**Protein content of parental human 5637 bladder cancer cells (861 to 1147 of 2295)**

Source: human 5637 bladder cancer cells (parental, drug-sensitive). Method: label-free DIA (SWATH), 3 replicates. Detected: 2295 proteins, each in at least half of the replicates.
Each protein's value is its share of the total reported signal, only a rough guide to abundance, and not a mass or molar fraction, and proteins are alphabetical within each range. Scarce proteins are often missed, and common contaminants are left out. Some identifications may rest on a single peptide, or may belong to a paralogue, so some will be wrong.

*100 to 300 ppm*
L-aminoadipate-semialdehyde dehydrogenase-phosphopantetheinyl transferase (AASDHPPT); Putative protein-lysine deacylase ABHD14B (ABHD14B); Actin-like protein 6A (ACTL6A); Alpha-actinin-4 (ACTN4); Alpha-centractin (ACTR1A); Activity-dependent neuroprotector homeobox protein (ADNP); Actin filament-associated protein 1-like 2 (AFAP1L2); Activator of 90 kDa heat shock protein ATPase homolog 1 (AHSA1); 4-trimethylaminobutyraldehyde dehydrogenase (ALDH9A1); Fructose-bisphosphate aldolase C (ALDOC); Annexin A11 (ANXA11); Ubiquitin-like-conjugating enzyme ATG3 (ATG3); Sodium/potassium-transporting ATPase subunit beta-1 (ATP1B1); ATP synthase F(0) complex subunit e, mitochondrial (ATP5ME); ATP synthase peripheral stalk subunit d, mitochondrial (ATP5PD).
V-type proton ATPase catalytic subunit A (ATP6V1A); BAR/IMD domain-containing adapter protein 2-like 1 (BAIAP2L1); Brain acid soluble protein 1 (BASP1); BRCA2 and CDKN1A-interacting protein (BCCIP); Dehydrogenase/reductase SDR family member 6 (BDH2); Biliverdin reductase A (BLVRA); Ribosome biogenesis protein BOP1 (BOP1); Ribosome biogenesis protein BRX1 homolog (BRIX1); Protein BUD31 homolog (BUD31); Complement C1r subcomponent (C1R); Calumenin (CALU); Macrophage-capping protein (CAPG); Calpastatin (CAST); Caveolae-associated protein 1 (CAVIN1); Chromobox protein homolog 5 (CBX5).
Cell division cycle protein 23 homolog (CDC23); Cell division control protein 42 homolog (CDC42); Cdc42 effector protein 4 (CDC42EP4); Cyclin-dependent kinase 2 (CDK2); Complement factor B (CFB); Cofilin-2 (CFL2); Chromosome alignment-maintaining phosphoprotein 1 (CHAMP1); Anamorsin (CIAPIN1); Catechol O-methyltransferase (COMT); Coatomer subunit epsilon (COPE); Coronin-1C (CORO1C); Cytochrome c oxidase subunit 5A, mitochondrial (COX5A); Cleavage and polyadenylation specificity factor subunit 3 (CPSF3); Cleavage and polyadenylation specificity factor subunit 7 (CPSF7); Cold shock domain-containing protein E1 (CSDE1).
Cysteine and glycine-rich protein 1 (CSRP1); Cysteine and glycine-rich protein 2 (CSRP2); Cleavage stimulation factor subunit 3 (CSTF3); Catenin alpha-1 (CTNNA1); Catenin beta-1 (CTNNB1); Dipeptidyl peptidase 1 (CTSC); Src substrate cortactin (CTTN); CXXC motif containing zinc binding protein (CZIB); Aspartate--tRNA ligase, cytoplasmic (DARS1); Serine/threonine-protein kinase DCLK1 (DCLK1); Dynactin subunit 2 (DCTN2); DET1- and DDB1-associated protein 1 (DDA1); Dolichyl-diphosphooligosaccharide--protein glycosyltransferase 48 kDa subunit (DDOST); ATP-dependent RNA helicase DDX18 (DDX18); Nucleolar RNA helicase 2 (DDX21).
Probable ATP-dependent RNA helicase DDX27 (DDX27); ATP-dependent RNA helicase DDX39A (DDX39A); Protein DEK (DEK); Deoxyribose-phosphate aldolase (DERA); DNA fragmentation factor subunit alpha (DFFA); ATP-dependent RNA helicase DHX15 (DHX15); Diablo IAP-binding mitochondrial protein (DIABLO); Protein diaphanous homolog 1 (DIAPH1); Exosome complex exonuclease RRP44 (DIS3); Disks large-associated protein 4 (DLGAP4); Developmentally-regulated GTP-binding protein 1 (DRG1); Deoxyuridine 5'-triphosphate nucleotidohydrolase, mitochondrial (DUT); Enoyl-CoA hydratase, mitochondrial (ECHS1); Eukaryotic translation elongation factor 1 epsilon-1 (EEF1E1); 116 kDa U5 small nuclear ribonucleoprotein component (EFTUD2).
EH domain-containing protein 1 (EHD1); Eukaryotic translation initiation factor 2A (EIF2A); Eukaryotic translation initiation factor 3 subunit A (EIF3A); Eukaryotic translation initiation factor 3 subunit E (EIF3E); Eukaryotic translation initiation factor 3 subunit K (EIF3K); Eukaryotic translation initiation factor 4E (EIF4E); Eukaryotic translation initiation factor 4 gamma 2 (EIF4G2); Elongin-B (ELOB); ERO1-like protein alpha (ERO1A); S-formylglutathione hydrolase (ESD); Exosome complex component RRP46 (EXOSC5); Exosome complex component MTR3 (EXOSC6); Ezrin (EZR); Protein FAM91A1 (FAM91A1); Protein FAM98A (FAM98A).
Phenylalanine--tRNA ligase beta subunit (FARSB); rRNA 2'-O-methyltransferase fibrillarin (FBL); F-box only protein 22 (FBXO22); Fermitin family homolog 1 (FERMT1); Fumarate hydratase, mitochondrial (FH); Pre-mRNA 3'-end-processing factor FIP1 (FIP1L1); Transcriptional repressor p66-beta (GATAD2B); Guanylate-binding protein 1 (GBP1); Rab GDP dissociation inhibitor alpha (GDI1); Glutamine--fructose-6-phosphate aminotransferase [isomerizing] 1 (GFPT1); Gamma-glutamyl hydrolase (GGH); Glutamine synthetase (GLUL); Mannose-1-phosphate guanylyltransferase regulatory subunit alpha (GMPPA); Golgi integral membrane protein 4 (GOLIM4); G-rich sequence factor 1 (GRSF1).
General transcription factor II-I (GTF2I); 5'-deoxynucleotidase HDDC2 (HDDC2); Hepatoma-derived growth factor (HDGF); Hepatoma-derived growth factor-related protein 2 (HDGFL2); Hepatoma-derived growth factor-related protein 3 (HDGFL3); Protein HEXIM1 (HEXIM1); Heterogeneous nuclear ribonucleoproteins C1/C2 (HNRNPC); Heterogeneous nuclear ribonucleoprotein R (HNRNPR); Heterogeneous nuclear ribonucleoprotein U-like protein 1 (HNRNPUL1); Hypoxanthine-guanine phosphoribosyltransferase (HPRT1); Heat shock 70 kDa protein 4 (HSPA4); Putative hydroxypyruvate isomerase (HYI); DNA-binding protein inhibitor ID-1 (ID1); Isopentenyl-diphosphate Delta-isomerase 1 (IDI1); Protein Red (IK).
Interferon regulatory factor 2-binding protein 2 (IRF2BP2); Inositol-3-phosphate synthase 1 (ISYNA1); Integral membrane protein 2B (ITM2B); Kinesin light chain 1 (KLC1); Keratin, type I cytoskeletal 18 (KRT18); Laminin subunit alpha-4 (LAMA4); Laminin subunit gamma-2 (LAMC2); Glutathione S-transferase LANCL1 (LANCL1); L-lactate dehydrogenase B chain (LDHB); Galectin-3-binding protein (LGALS3BP); U6 snRNA-associated Sm-like protein LSm1 (LSM1); Protein LZIC (LZIC); Core histone macro-H2A.1 (MACROH2A1); Mitogen-activated protein kinase 3 (MAPK3); Methylcrotonoyl-CoA carboxylase beta chain, mitochondrial (MCCC2).
DNA replication licensing factor MCM6 (MCM6); Mini-chromosome maintenance complex-binding protein (MCMBP); Mediator of RNA polymerase II transcription subunit 4 (MED4); MICAL-like protein 1 (MICALL1); 3-mercaptopyruvate sulfurtransferase (MPST); Moesin (MSN); Metaxin-2 (MTX2); N-acetylneuraminate-9-phosphate synthase (NANS); Nicotinate phosphoribosyltransferase (NAPRT); Asparagine--tRNA ligase, cytoplasmic (NARS1); Condensin complex subunit 1 (NCAPD2); NADH dehydrogenase [ubiquinone] iron-sulfur protein 5 (NDUFS5); Nestin (NES); 60S ribosome subunit biogenesis protein NIP7 homolog (NIP7); Omega-amidase NIT2 (NIT2).
RNA-binding protein NOB1 (NOB1); Nucleolar and coiled-body phosphoprotein 1 (NOLC1); NSFL1 cofactor p47 (NSFL1C); 5'(3')-deoxyribonucleotidase, cytosolic type (NT5C); Cytosolic Fe-S cluster assembly factor NUBP2 (NUBP2); Nuclear migration protein nudC (NUDC); Nuclear mitotic apparatus protein 1 (NUMA1); Nuclear pore complex protein Nup155 (NUP155); Nuclear pore complex protein Nup214 (NUP214); Nucleoporin NUP35 (NUP35); Nuclear pore glycoprotein p62 (NUP62); Nucleoredoxin (NXN); Protein kinase C and casein kinase substrate in neurons protein 3 (PACSIN3); Palladin (PALLD); Poly [ADP-ribose] polymerase 1 (PARP1).
Alpha-parvin (PARVA); Protein PAXX (PAXX); PEST proteolytic signal-containing nuclear protein (PCNP); 2',5'-phosphodiesterase 12 (PDE12); Astrocytic phosphoprotein PEA-15 (PEA15); PHD finger-like domain-containing protein 5A (PHF5A); Protein PML (PML); Phosphomevalonate kinase (PMVK); DNA-directed RNA polymerases I and III subunit RPAC1 (POLR1C); Proteasome maturation protein (POMP); Suppressor of SWI4 1 homolog (PPAN); Peptidyl-prolyl cis-trans isomerase D (PPID); Protein phosphatase methylesterase 1 (PPME1); RelA-associated inhibitor (PPP1R13L); Serine/threonine-protein phosphatase 2A catalytic subunit beta isoform (PPP2CB).
Serine/threonine-protein phosphatase 4 catalytic subunit (PPP4C); Palmitoyl-protein thioesterase 1 (PPT1); cAMP-dependent protein kinase type I-alpha regulatory subunit (PRKAR1A); Protein arginine N-methyltransferase 1 (PRMT1); U4/U6 small nuclear ribonucleoprotein Prp4 (PRPF4); Phosphoribosyl pyrophosphate synthase-associated protein 1 (PRPSAP1); 26S proteasome non-ATPase regulatory subunit 12 (PSMD12); 26S proteasome non-ATPase regulatory subunit 13 (PSMD13); 26S proteasome non-ATPase regulatory subunit 3 (PSMD3); 26S proteasome non-ATPase regulatory subunit 5 (PSMD5); 26S proteasome non-ATPase regulatory subunit 7 (PSMD7); Proteasome activator complex subunit 1 (PSME1); Serine/threonine-protein phosphatase 2A activator (PTPA); Glutamine--tRNA ligase (QARS1); KH domain-containing RNA-binding protein QKI (QKI).
Guanine nucleotide exchange factor MSS4 (RABIF); Double-strand-break repair protein rad21 homolog (RAD21); Ran GTPase-activating protein 1 (RANGAP1); Ras-related protein Rap-2b (RAP2B); Arginine--tRNA ligase, cytoplasmic (RARS1); RNA-binding protein 10 (RBM10); RNA-binding protein 25 (RBM25); RNA-binding protein 4B (RBM4B); Reticulocalbin-2 (RCN2); Replication factor C subunit 4 (RFC4); Rho-related GTP-binding protein RhoC (RHOC); Rho-related GTP-binding protein RhoH (RHOH); Replication protein A 70 kDa DNA-binding subunit (RPA1); Large ribosomal subunit protein uL30 (RPL7); Active regulator of SIRT1 (RPS19BP1).
Small ribosomal subunit protein uS7 (RPS5); RNA-splicing ligase RtcB homolog (RTCB); RNA polymerase-associated protein RTF1 homolog (RTF1); Protein S100-A4 (S100A4); Scaffold attachment factor B2 (SAFB2); Ribosome maturation protein SBDS (SBDS); Secretory carrier-associated membrane protein 3 (SCAMP3); Secretory carrier-associated membrane protein 4 (SCAMP4); Short coiled-coil protein (SCOC); SEC23-interacting protein (SEC23IP); Protein transport protein Sec24C (SEC24C); Septin-2 (SEPTIN2); Serpin H1 (SERPINH1); Splicing factor 3B subunit 3 (SF3B3); Endophilin-A2 (SH3GL1).
Endophilin-B2 (SH3GLB2); Serine hydroxymethyltransferase, cytosolic (SHMT1); Superkiller complex protein 2 (SKIC2); SLAIN motif-containing protein 2 (SLAIN2); Neutral amino acid transporter B(0) (SLC1A5); Solute carrier family 25 member 3 (SLC25A3); Sodium-coupled neutral amino acid symporter 2 (SLC38A2); SWI/SNF-related matrix-associated actin-dependent regulator of chromatin subfamily E member 1 (SMARCE1); Staphylococcal nuclease domain-containing protein 1 (SND1); U1 small nuclear ribonucleoprotein 70 kDa (SNRNP70); Spartin (SPART); Spectrin alpha chain, erythrocytic 1 (SPTA1); Spectrin alpha chain, non-erythrocytic 1 (SPTAN1); Spectrin beta chain, non-erythrocytic 1 (SPTBN1); Serine palmitoyltransferase 1 (SPTLC1).
Serrate RNA effector molecule homolog (SRRT); FACT complex subunit SSRP1 (SSRP1); FACT complex subunit SPT16 (SUPT16H); Transcription elongation factor SPT6 (SUPT6H); Surfeit locus protein 1 (SURF1); Switch-associated protein 70 (SWAP70); Synemin (SYNM); TATA-binding protein-associated factor 2N (TAF15); Transforming growth factor beta-1-induced transcript 1 protein (TGFB1I1); Transforming growth factor-beta-induced protein ig-h3 (TGFBI); Protein-glutamine gamma-glutamyltransferase 2 (TGM2); Thrombospondin-1 (THBS1); Protein THEM6 (THEM6); Thimet oligopeptidase (THOP1); Metalloproteinase inhibitor 3 (TIMP3).
TIP41-like protein (TIPRL); Transducin-like enhancer protein 3 (TLE3); Tenascin (TNC); TP53-binding protein 1 (TP53BP1); Tropomyosin alpha-1 chain (TPM1); Telomerase RNA component interacting RNase (TRIR); Tubulin--tyrosine ligase-like protein 12 (TTLL12); Tubulin beta-3 chain (TUBB3); Alpha-taxilin (TXLNA); Thioredoxin domain-containing protein 5 (TXNDC5); U2 snRNP-associated SURP motif-containing protein (U2SURP); UDP-N-acetylhexosamine pyrophosphorylase (UAP1); NEDD8-activating enzyme E1 catalytic subunit (UBA3); Ubiquitin-conjugating enzyme E2 A (UBE2A); Ubiquitin-conjugating enzyme E2 C (UBE2C).
Ubiquitin-conjugating enzyme E2 L3 (UBE2L3); (E3-independent) E2 ubiquitin-conjugating enzyme (UBE2O); Ubiquitin domain-containing protein UBFD1 (UBFD1); UBX domain-containing protein 1 (UBXN1); UDP-glucose 6-dehydrogenase (UGDH); UTP--glucose-1-phosphate uridylyltransferase (UGP2); E3 ubiquitin-protein ligase UHRF1 (UHRF1); Cytochrome b-c1 complex subunit 1, mitochondrial (UQCRC1); Ubiquitin carboxyl-terminal hydrolase 7 (USP7); Vasodilator-stimulated phosphoprotein (VASP); Vacuolar protein sorting-associated protein 16 homolog (VPS16); WD repeat-containing protein 5 (WDR5); Serine/threonine-protein kinase WNK1 (WNK1); Exportin-1 (XPO1); YTH domain-containing family protein 2 (YTHDF2).
Zinc finger protein 428 (ZNF428); Zinc finger Ran-binding domain-containing protein 2 (ZRANB2).